== CELE_F26G1.5 – Domain of unknown function DB domain-containing protein in Caenorhabditis elegans ==

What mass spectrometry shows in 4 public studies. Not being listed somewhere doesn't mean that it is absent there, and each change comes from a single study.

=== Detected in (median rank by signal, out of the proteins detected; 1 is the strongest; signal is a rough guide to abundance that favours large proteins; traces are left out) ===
  whole body | #3100 of 4900 (2 studies, 2900 to 3400)

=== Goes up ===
  UV-B (60 mJ/cm2, 6 h) vs mock treatment — whole L1 larvae of Caenorhabditis elegans (wild type N2) — 1.8× (n=5)
  UV-B (60 mJ/cm2, 6 h) vs mock treatment — whole L1 larvae of Caenorhabditis elegans lin-52(n771) mutants — 1.8× (n=5)
  metformin (100 mM) vs untreated, in wild-type worms — whole wild-type Caenorhabditis elegans worms grown on E. coli — 1.7× (n=3)

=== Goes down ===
  day 5 vs day 1 of adulthood, wild type — whole adult C. elegans worms — 1.7× (n=4)
  day 15 vs day 1 of adulthood, wild type — whole adult C. elegans worms — 7.1× (n=4)